Title: CD9-TurboID versus cytosolic TurboID proximity labelling in human A549 lung epithelial cells after 30 minutes of biotin (rows 1–179 of 359)

CD9 is a tetraspanin, a four-pass membrane protein that clusters partner proteins such as integrins into membrane microdomains. CD9-knockout A549 lung epithelial cells stably expressing CD9 fused at its C terminus to TurboID, a fast biotin ligase that tags nearby proteins, were given biotin for 30 minutes. Biotinylated proteins were captured on streptavidin beads and compared with those from the same knockout cells transiently expressing a TurboID that is kept in the cytosol by a nuclear export signal. Proteins higher with the CD9 fusion lie near CD9 rather than being tagged at random in the cytoplasm.

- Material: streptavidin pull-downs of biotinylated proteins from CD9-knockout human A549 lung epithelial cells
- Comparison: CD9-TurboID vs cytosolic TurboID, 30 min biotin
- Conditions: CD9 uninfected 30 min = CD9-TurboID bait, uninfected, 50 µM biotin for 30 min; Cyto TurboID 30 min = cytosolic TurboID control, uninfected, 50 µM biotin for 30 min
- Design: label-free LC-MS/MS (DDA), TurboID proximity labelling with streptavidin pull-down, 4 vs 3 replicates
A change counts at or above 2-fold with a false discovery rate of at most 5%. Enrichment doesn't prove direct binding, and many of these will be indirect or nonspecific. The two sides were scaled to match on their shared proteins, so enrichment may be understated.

Of 1164 proteins compared, 359 were enriched.

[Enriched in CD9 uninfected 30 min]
{"symbol": "CEMIP2", "protein id": "Q9UHN6", "name": "Cell surface hyaluronidase CEMIP2", "fold": "470×"}
{"symbol": "EPHA2", "protein id": "P29317", "name": "Ephrin type-A receptor 2", "fold": "440×"}
{"symbol": "DEPDC7", "protein id": "Q96QD5", "name": "DEP domain-containing protein 7", "fold": "360×"}
{"symbol": "ITGB5", "protein id": "P18084", "name": "Integrin beta-5", "fold": "330×"}
{"symbol": "ITGA2", "protein id": "P17301", "name": "Integrin alpha-2", "fold": "230×"}
{"symbol": "ATP2B1", "protein id": "P20020", "name": "Plasma membrane calcium-transporting ATPase 1", "fold": "110×"}
{"symbol": "SLC4A7", "protein id": "Q9Y6M7", "name": "Sodium bicarbonate cotransporter 3", "fold": "96×"}
{"symbol": "SLC2A1", "protein id": "P11166", "name": "Solute carrier family 2, facilitated glucose transporter member 1", "fold": "76×"}
{"symbol": "JAG1", "protein id": "P78504", "name": "Protein jagged-1", "fold": "75×"}
{"symbol": "BAIAP2", "protein id": "Q9UQB8", "name": "BAR/IMD domain-containing adapter protein 2", "fold": "73×"}
{"symbol": "DSP", "protein id": "P15924", "name": "Desmoplakin", "fold": "68×"}
{"symbol": "GPRC5A", "protein id": "Q8NFJ5", "name": "Retinoic acid-induced protein 3", "fold": "67×"}
{"symbol": "PPFIBP1", "protein id": "Q86W92", "name": "Liprin-beta-1", "fold": "66×"}
{"symbol": "NECTIN2", "protein id": "Q92692", "name": "Nectin-2", "fold": "62×"}
{"symbol": "IGF2R", "protein id": "P11717", "name": "Cation-independent mannose-6-phosphate receptor", "fold": "57×"}
{"symbol": "CD44", "protein id": "P16070", "name": "CD44 antigen", "fold": "55×"}
{"symbol": "ATP1A1", "protein id": "P05023", "name": "Sodium/potassium-transporting ATPase subunit alpha-1", "fold": "54×"}
{"symbol": "EVPL", "protein id": "Q92817", "name": "Envoplakin", "fold": "48×"}
{"symbol": "ITGA6", "protein id": "P23229", "name": "Integrin alpha-6", "fold": "45×"}
{"symbol": "ITGB1", "protein id": "P05556", "name": "Integrin beta-1", "fold": "38×"}
{"symbol": "FLOT2", "protein id": "Q14254", "name": "Flotillin-2", "fold": "32×"}
{"symbol": "EPPK1", "protein id": "P58107", "name": "Epiplakin", "fold": "27×"}
{"symbol": "CA12", "protein id": "O43570", "name": "Carbonic anhydrase 12", "fold": "27×"}
{"symbol": "FERMT2", "protein id": "Q96AC1", "name": "Fermitin family homolog 2", "fold": "25×"}
{"symbol": "JUP", "protein id": "P14923", "name": "Junction plakoglobin", "fold": "24×"}
{"symbol": "DSG2", "protein id": "Q14126", "name": "Desmoglein-2", "fold": "23×"}
{"symbol": "SLC3A2", "protein id": "P08195", "name": "Amino acid transporter heavy chain SLC3A2", "fold": "23×"}
{"symbol": "SLC30A1", "protein id": "Q9Y6M5", "name": "Proton-coupled zinc antiporter SLC30A1", "fold": "21×"}
{"symbol": "TOP2A", "protein id": "P11388", "name": "DNA topoisomerase 2-alpha", "fold": "21×"}
{"symbol": "SLC7A5", "protein id": "Q01650", "name": "Large neutral amino acids transporter small subunit 1", "fold": "19×"}
{"symbol": "EHD2", "protein id": "Q9NZN4", "name": "EH domain-containing protein 2", "fold": "18×"}
{"symbol": "PPFIA1", "protein id": "Q13136", "name": "Liprin-alpha-1", "fold": "17×"}
{"symbol": "EGFR", "protein id": "P00533", "name": "Epidermal growth factor receptor", "fold": "17×"}
{"symbol": "PHACTR4", "protein id": "Q8IZ21", "name": "Phosphatase and actin regulator 4", "fold": "17×"}
{"symbol": "PARD3", "protein id": "Q8TEW0", "name": "Partitioning defective 3 homolog", "fold": "16×"}
{"symbol": "ABCC1", "protein id": "P33527", "name": "Multidrug resistance-associated protein 1", "fold": "16×"}
{"symbol": "FMNL2", "protein id": "Q96PY5", "name": "Formin-like protein 2", "fold": "16×"}
{"symbol": "NCK1", "protein id": "P16333", "name": "SH2/SH3 adapter protein NCK1", "fold": "16×"}
{"symbol": "YES1", "protein id": "P07947", "name": "Tyrosine-protein kinase Yes", "fold": "15×"}
{"symbol": "FGD6", "protein id": "Q6ZV73", "name": "FYVE, RhoGEF and PH domain-containing protein 6", "fold": "15×"}
{"symbol": "ZDHHC5", "protein id": "Q9C0B5", "name": "Palmitoyltransferase ZDHHC5", "fold": "15×"}
{"symbol": "TBC1D10B", "protein id": "Q4KMP7", "name": "TBC1 domain family member 10B", "fold": "15×"}
{"symbol": "CAVIN1", "protein id": "Q6NZI2", "name": "Caveolae-associated protein 1", "fold": "14×"}
{"symbol": "RNF121", "protein id": "Q9H920", "name": "E3 ubiquitin ligase RNF121", "fold": "14×"}
{"symbol": "EPB41", "protein id": "P11171", "name": "Protein 4.1", "fold": "14×"}
{"symbol": "ACACB", "protein id": "O00763", "name": "Acetyl-CoA carboxylase 2", "fold": "13×"}
{"symbol": "RAI14", "protein id": "Q9P0K7", "name": "Ankycorbin", "fold": "13×"}
{"symbol": "POF1B", "protein id": "Q8WVV4", "name": "Protein POF1B", "fold": "13×"}
{"symbol": "SPECC1", "protein id": "Q5M775", "name": "Cytospin-B", "fold": "12×"}
{"symbol": "AHCYL1", "protein id": "O43865", "name": "S-adenosylhomocysteine hydrolase-like protein 1", "fold": "11×"}
{"symbol": "SLC1A5", "protein id": "Q15758", "name": "Neutral amino acid transporter B(0)", "fold": "11×"}
{"symbol": "DOCK10", "protein id": "Q96BY6", "name": "Dedicator of cytokinesis protein 10", "fold": "10×"}
{"symbol": "ABCC3", "protein id": "O15438", "name": "ATP-binding cassette sub-family C member 3", "fold": "10×"}
{"symbol": "DENND4C", "protein id": "Q5VZ89", "name": "DENN domain-containing protein 4C", "fold": "10×"}
{"symbol": "MINK1", "protein id": "Q8N4C8", "name": "Misshapen-like kinase 1", "fold": "9.9×"}
{"symbol": "PARVA", "protein id": "Q9NVD7", "name": "Alpha-parvin", "fold": "9×"}
{"symbol": "SLC22A5", "protein id": "O76082", "name": "Organic cation/carnitine transporter 2", "fold": "8.8×"}
{"symbol": "CTNND1", "protein id": "O60716", "name": "Catenin delta-1", "fold": "8.6×"}
{"symbol": "MARCKSL1", "protein id": "P49006", "name": "MARCKS-related protein", "fold": "8×"}
{"symbol": "CISD2", "protein id": "Q8N5K1", "name": "CDGSH iron-sulfur domain-containing protein 2", "fold": "7.9×"}
{"symbol": "H1-4", "protein id": "P10412", "name": "Histone H1.4", "fold": "7.8×"}
{"symbol": "RACGAP1", "protein id": "Q9H0H5", "name": "Rac GTPase-activating protein 1", "fold": "7.5×"}
{"symbol": "SYTL4", "protein id": "Q96C24", "name": "Synaptotagmin-like protein 4", "fold": "7.4×"}
{"symbol": "PKN2", "protein id": "Q16513", "name": "Serine/threonine-protein kinase N2", "fold": "7.3×"}
{"symbol": "IQGAP1", "protein id": "P46940", "name": "Ras GTPase-activating-like protein IQGAP1", "fold": "7.2×"}
{"symbol": "EPB41L2", "protein id": "O43491", "name": "Band 4.1-like protein 2", "fold": "7.1×"}
{"symbol": "CPQ", "protein id": "Q9Y646", "name": "Carboxypeptidase Q", "fold": "6.5×"}
{"symbol": "ACACA", "protein id": "Q13085", "name": "Acetyl-CoA carboxylase 1", "fold": "6.4×"}
{"symbol": "SLC12A2", "protein id": "P55011", "name": "Solute carrier family 12 member 2", "fold": "6.3×"}
{"symbol": "CD151", "protein id": "P48509", "name": "CD151 antigen", "fold": "6.1×"}
{"symbol": "PLEC", "protein id": "Q15149", "name": "Plectin", "fold": "5.9×"}
{"symbol": "HSPB1", "protein id": "P04792", "name": "Heat shock protein beta-1", "fold": "5.9×"}
{"symbol": "RAB7A", "protein id": "P51149", "name": "Ras-related protein Rab-7a", "fold": "5.8×"}
{"symbol": "CAV1", "protein id": "Q03135", "name": "Caveolin-1", "fold": "5.8×"}
{"symbol": "TOR1AIP1", "protein id": "Q5JTV8", "name": "Torsin-1A-interacting protein 1", "fold": "5.7×"}
{"symbol": "GOPC", "protein id": "Q9HD26", "name": "Golgi-associated PDZ and coiled-coil motif-containing protein", "fold": "5.2×"}
{"symbol": "CYFIP1", "protein id": "Q7L576", "name": "Cytoplasmic FMR1-interacting protein 1", "fold": "5.2×"}
{"symbol": "MYL6", "protein id": "P60660", "name": "Myosin light polypeptide 6", "fold": "5×"}
{"symbol": "EHD1", "protein id": "Q9H4M9", "name": "EH domain-containing protein 1", "fold": "5×"}
{"symbol": "SEC22B", "protein id": "O75396", "name": "Vesicle-trafficking protein SEC22b", "fold": "4.9×"}
{"symbol": "ACTN4", "protein id": "O43707", "name": "Alpha-actinin-4", "fold": "4.9×"}
{"symbol": "ACTN1", "protein id": "P12814", "name": "Alpha-actinin-1", "fold": "4.9×"}
{"symbol": "SCAMP1", "protein id": "O15126", "name": "Secretory carrier-associated membrane protein 1", "fold": "4.6×"}
{"symbol": "S100A16", "protein id": "Q96FQ6", "name": "Protein S100-A16", "fold": "4.6×"}
{"symbol": "GPRIN1", "protein id": "Q7Z2K8", "name": "G protein-regulated inducer of neurite outgrowth 1", "fold": "4.5×"}
{"symbol": "SHANK2", "protein id": "Q9UPX8", "name": "SH3 and multiple ankyrin repeat domains protein 2", "fold": "4.5×"}
{"symbol": "STIM1", "protein id": "Q13586", "name": "Stromal interaction molecule 1", "fold": "4.3×"}
{"symbol": "SH3BP4", "protein id": "Q9P0V3", "name": "SH3 domain-binding protein 4", "fold": "4.2×"}
{"symbol": "TUBB3", "protein id": "Q13509", "name": "Tubulin beta-3 chain", "fold": "4×"}

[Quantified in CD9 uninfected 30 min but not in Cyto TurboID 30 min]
{"gene name": "IGSF3", "protein id": "O75054", "protein name": "Immunoglobulin superfamily member 3", "replicates detected": "4/4"}
{"gene name": "SLC26A2", "protein id": "P50443", "protein name": "Sulfate transporter", "replicates detected": "4/4"}
{"gene name": "CD9", "protein id": "P21926", "protein name": "CD9 antigen", "replicates detected": "4/4"}
{"gene name": "STEAP3", "protein id": "Q658P3", "protein name": "Metalloreductase STEAP3", "replicates detected": "4/4"}
{"gene name": "FABP5", "protein id": "Q01469", "protein name": "Fatty acid-binding protein 5", "replicates detected": "4/4"}
{"gene name": "SLC6A6", "protein id": "P31641", "protein name": "Sodium- and chloride-dependent taurine transporter", "replicates detected": "4/4"}
{"gene name": "PTPRJ", "protein id": "Q12913", "protein name": "Receptor-type tyrosine-protein phosphatase eta", "replicates detected": "4/4"}
{"gene name": "PKP1", "protein id": "Q13835", "protein name": "Plakophilin-1", "replicates detected": "4/4"}
{"gene name": "SLC39A10", "protein id": "Q9ULF5", "protein name": "Zinc transporter ZIP10", "replicates detected": "4/4"}
{"gene name": "PODXL", "protein id": "O00592", "protein name": "Podocalyxin", "replicates detected": "4/4"}
{"gene name": "ITGA3", "protein id": "P26006", "protein name": "Integrin alpha-3", "replicates detected": "4/4"}
{"gene name": "LGALS7", "protein id": "P47929", "protein name": "Galectin-7", "replicates detected": "4/4"}
{"gene name": "PLXNA1", "protein id": "Q9UIW2", "protein name": "Plexin-A1", "replicates detected": "4/4"}
{"gene name": "NEO1", "protein id": "Q92859", "protein name": "Neogenin", "replicates detected": "4/4"}
{"gene name": "FAT1", "protein id": "Q14517", "protein name": "Protocadherin Fat 1", "replicates detected": "4/4"}
{"gene name": "GPRC5C", "protein id": "Q9NQ84", "protein name": "G-protein coupled receptor family C group 5 member C", "replicates detected": "4/4"}
{"gene name": "AMIGO2", "protein id": "Q86SJ2", "protein name": "Amphoterin-induced protein 2", "replicates detected": "4/4"}
{"gene name": "LYZ", "protein id": "P61626", "protein name": "Lysozyme C", "replicates detected": "4/4"}
{"gene name": "STK10", "protein id": "O94804", "protein name": "Serine/threonine-protein kinase 10", "replicates detected": "4/4"}
{"gene name": "NECTIN3", "protein id": "Q9NQS3", "protein name": "Nectin-3", "replicates detected": "4/4"}
{"gene name": "RELL1", "protein id": "Q8IUW5", "protein name": "RELT-like protein 1", "replicates detected": "4/4"}
{"gene name": "KIRREL1", "protein id": "Q96J84", "protein name": "Kin of IRRE-like protein 1", "replicates detected": "4/4"}
{"gene name": "TSPAN15", "protein id": "O95858", "protein name": "Tetraspanin-15", "replicates detected": "4/4"}
{"gene name": "EPHB2", "protein id": "P29323", "protein name": "Ephrin type-B receptor 2", "replicates detected": "4/4"}
{"gene name": "OCLN", "protein id": "Q16625", "protein name": "Occludin", "replicates detected": "4/4"}
{"gene name": "TMEM132A", "protein id": "Q24JP5", "protein name": "Transmembrane protein 132A", "replicates detected": "4/4"}
{"gene name": "GJA1", "protein id": "P17302", "protein name": "Gap junction alpha-1 protein", "replicates detected": "4/4"}
{"gene name": "SLC39A14", "protein id": "Q15043", "protein name": "Metal cation symporter ZIP14", "replicates detected": "4/4"}
{"gene name": "SLC16A3", "protein id": "O15427", "protein name": "Monocarboxylate transporter 4", "replicates detected": "4/4"}
{"gene name": "NCCRP1", "protein id": "Q6ZVX7", "protein name": "F-box only protein 50", "replicates detected": "4/4"}
{"gene name": "CXADR", "protein id": "P78310", "protein name": "Coxsackievirus and adenovirus receptor", "replicates detected": "4/4"}
{"gene name": "NRP2", "protein id": "O60462", "protein name": "Neuropilin-2", "replicates detected": "4/4"}
{"gene name": "SCARB1", "protein id": "Q8WTV0", "protein name": "Scavenger receptor class B member 1", "replicates detected": "4/4"}
{"gene name": "EPB41L4B", "protein id": "Q9H329", "protein name": "Band 4.1-like protein 4B", "replicates detected": "4/4"}
{"gene name": "CDC42EP4", "protein id": "Q9H3Q1", "protein name": "Cdc42 effector protein 4", "replicates detected": "4/4"}
{"gene name": "OSBPL8", "protein id": "Q9BZF1", "protein name": "Oxysterol-binding protein-related protein 8", "replicates detected": "4/4"}
{"gene name": "S100A9", "protein id": "P06702", "protein name": "Protein S100-A9", "replicates detected": "4/4"}
{"gene name": "BLMH", "protein id": "Q13867", "protein name": "Bleomycin hydrolase", "replicates detected": "4/4"}
{"gene name": "DCBLD1", "protein id": "Q8N8Z6", "protein name": "Discoidin, CUB and LCCL domain-containing protein 1", "replicates detected": "4/4"}
{"gene name": "WDR20", "protein id": "Q8TBZ3", "protein name": "WD repeat-containing protein 20", "replicates detected": "4/4"}
{"gene name": "PSMA1", "protein id": "P25786", "protein name": "Proteasome subunit alpha type-1", "replicates detected": "4/4"}
{"gene name": "RHPN2", "protein id": "Q8IUC4", "protein name": "Rhophilin-2", "replicates detected": "4/4"}
{"gene name": "DAG1", "protein id": "Q14118", "protein name": "Dystroglycan 1", "replicates detected": "4/4"}
{"gene name": "GABRA5", "protein id": "P31644", "protein name": "Gamma-aminobutyric acid receptor subunit alpha-5", "replicates detected": "4/4"}
{"gene name": "ANO6", "protein id": "Q4KMQ2", "protein name": "Anoctamin-6", "replicates detected": "4/4"}
{"gene name": "SLC38A2", "protein id": "Q96QD8", "protein name": "Sodium-coupled neutral amino acid symporter 2", "replicates detected": "4/4"}
{"gene name": "FLVCR1", "protein id": "Q9Y5Y0", "protein name": "Choline/ethanolamine transporter FLVCR1", "replicates detected": "4/4"}
{"gene name": "S100A14", "protein id": "Q9HCY8", "protein name": "Protein S100-A14", "replicates detected": "4/4"}
{"gene name": "MRC2", "protein id": "Q9UBG0", "protein name": "C-type mannose receptor 2", "replicates detected": "4/4"}
{"gene name": "CD99", "protein id": "P14209", "protein name": "CD99 antigen", "replicates detected": "4/4"}
{"gene name": "ABCC2", "protein id": "Q92887", "protein name": "ATP-binding cassette sub-family C member 2", "replicates detected": "4/4"}
{"gene name": "JAK1", "protein id": "P23458", "protein name": "Tyrosine-protein kinase JAK1", "replicates detected": "4/4"}
{"gene name": "ECM1", "protein id": "Q16610", "protein name": "Extracellular matrix protein 1", "replicates detected": "4/4"}
{"gene name": "SLC39A6", "protein id": "Q13433", "protein name": "Zinc transporter ZIP6", "replicates detected": "4/4"}
{"gene name": "MYH14", "protein id": "Q7Z406", "protein name": "Myosin-14", "replicates detected": "4/4"}
{"gene name": "MCAM", "protein id": "P43121", "protein name": "Cell surface glycoprotein MUC18", "replicates detected": "4/4"}
{"gene name": "H2BC21/H2BC3/H2BC17/…", "protein id": "Q16778", "protein name": "Histone H2B type 2-E", "replicates detected": "4/4"}
{"gene name": "CASK", "protein id": "O14936", "protein name": "Peripheral plasma membrane protein CASK", "replicates detected": "4/4"}
{"gene name": "ADGRG6", "protein id": "Q86SQ4", "protein name": "Adhesion G-protein coupled receptor G6", "replicates detected": "4/4"}
{"gene name": "PDE8A", "protein id": "O60658", "protein name": "High affinity cAMP-specific and IBMX-insensitive 3',5'-cyclic phosphodiesterase 8A", "replicates detected": "4/4"}
{"gene name": "VANGL1", "protein id": "Q8TAA9", "protein name": "Vang-like protein 1", "replicates detected": "4/4"}
{"gene name": "EFNB1", "protein id": "P98172", "protein name": "Ephrin-B1", "replicates detected": "4/4"}
{"gene name": "F11R", "protein id": "Q9Y624", "protein name": "Junctional adhesion molecule A", "replicates detected": "4/4"}
{"gene name": "ALCAM", "protein id": "Q13740", "protein name": "CD166 antigen", "replicates detected": "4/4"}
{"gene name": "CDCA3", "protein id": "Q99618", "protein name": "Cell division cycle-associated protein 3", "replicates detected": "4/4"}
{"gene name": "RFTN1", "protein id": "Q14699", "protein name": "Raftlin", "replicates detected": "4/4"}
{"gene name": "FMNL1", "protein id": "O95466", "protein name": "Formin-like protein 1", "replicates detected": "4/4"}
{"gene name": "PNP", "protein id": "P00491", "protein name": "Purine nucleoside phosphorylase", "replicates detected": "4/4"}
{"gene name": "DEPDC1B", "protein id": "Q8WUY9", "protein name": "DEP domain-containing protein 1B", "replicates detected": "4/4"}
{"gene name": "CDC42EP1", "protein id": "Q00587", "protein name": "Cdc42 effector protein 1", "replicates detected": "4/4"}
{"gene name": "EPS8", "protein id": "Q12929", "protein name": "Epidermal growth factor receptor kinase substrate 8", "replicates detected": "4/4"}
{"gene name": "STX4", "protein id": "Q12846", "protein name": "Syntaxin-4", "replicates detected": "4/4"}
{"gene name": "IFNGR1", "protein id": "P15260", "protein name": "Interferon gamma receptor 1", "replicates detected": "4/4"}
{"gene name": "FERMT1", "protein id": "Q9BQL6", "protein name": "Fermitin family homolog 1", "replicates detected": "4/4"}
{"gene name": "CDCP1", "protein id": "Q9H5V8", "protein name": "CUB domain-containing protein 1", "replicates detected": "4/4"}
{"gene name": "SNAP25", "protein id": "P60880", "protein name": "Synaptosomal-associated protein 25", "replicates detected": "4/4"}
{"gene name": "HAL", "protein id": "P42357", "protein name": "Histidine ammonia-lyase", "replicates detected": "4/4"}
{"gene name": "ITGA5", "protein id": "P08648", "protein name": "Integrin alpha-5", "replicates detected": "4/4"}
{"gene name": "ANTXR1", "protein id": "Q9H6X2", "protein name": "Anthrax toxin receptor 1", "replicates detected": "4/4"}
{"gene name": "SIRPA/SIRPB1", "protein id": "P78324", "protein name": "Tyrosine-protein phosphatase non-receptor type substrate 1", "replicates detected": "4/4"}
{"gene name": "SOCS6", "protein id": "O14544", "protein name": "Suppressor of cytokine signaling 6", "replicates detected": "4/4"}
{"gene name": "RPL23A", "protein id": "P62750", "protein name": "Large ribosomal subunit protein uL23", "replicates detected": "4/4"}
{"gene name": "EFR3A", "protein id": "Q14156", "protein name": "Protein EFR3 homolog A", "replicates detected": "4/4"}
{"gene name": "PTPN3", "protein id": "P26045", "protein name": "Tyrosine-protein phosphatase non-receptor type 3", "replicates detected": "4/4"}
{"gene name": "AXL", "protein id": "P30530", "protein name": "Tyrosine-protein kinase receptor UFO", "replicates detected": "4/4"}
{"gene name": "RAB11FIP2", "protein id": "Q7L804", "protein name": "Rab11 family-interacting protein 2", "replicates detected": "4/4"}
{"gene name": "ABCC5", "protein id": "O15440", "protein name": "ATP-binding cassette sub-family C member 5", "replicates detected": "4/4"}
{"gene name": "LRP6", "protein id": "O75581", "protein name": "Low-density lipoprotein receptor-related protein 6", "replicates detected": "4/4"}
{"gene name": "PLD1", "protein id": "Q13393", "protein name": "Phospholipase D1", "replicates detected": "4/4"}
{"gene name": "CD99L2", "protein id": "Q8TCZ2", "protein name": "CD99 antigen-like protein 2", "replicates detected": "4/4"}

Surface and adhesion proteins lead the list, including integrins α2, α3, α6, β1 and β5, the ephrin receptor EPHA2, CD44 and nectin-2, alongside desmosome components such as desmoplakin, plakoglobin, desmoglein-2 and plakophilin-1. CD9 itself is detected only with the fusion bait. Proximity labelling marks neighbours within roughly ten nanometres, so enriched proteins are not necessarily direct binding partners, and the control was expressed transiently rather than stably.